## Cricetulus griseus I79_002897, Cytosolic carboxypeptidase 2

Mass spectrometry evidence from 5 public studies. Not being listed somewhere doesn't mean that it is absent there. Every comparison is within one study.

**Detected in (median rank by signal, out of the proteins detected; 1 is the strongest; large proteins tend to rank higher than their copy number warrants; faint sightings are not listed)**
CHO-K1GS cells | rank 540 of 4700 (1 study)
CHO-K1 cells | rank 1100 of 4400 (3 studies, 860 to 1300)
V79 cells | rank 880 of 2200 (1 study)

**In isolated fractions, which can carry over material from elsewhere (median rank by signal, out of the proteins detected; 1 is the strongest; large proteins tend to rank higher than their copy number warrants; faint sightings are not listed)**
CHO cells, subcellular fractions pooled | rank 890 of 4600 (1 study)